slc30a7 Zinc transporter 7 in Danio rerio [A5PMX1]

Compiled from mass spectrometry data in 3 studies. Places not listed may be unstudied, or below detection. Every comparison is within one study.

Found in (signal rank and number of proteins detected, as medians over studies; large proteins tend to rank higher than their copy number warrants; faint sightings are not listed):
• gastrointestinal tract	rank 720 of 1700 (1 study)
• embryo	rank 3700 of 7700 (1 study)
• PAC2 cells	rank 3800 of 6400 (1 study)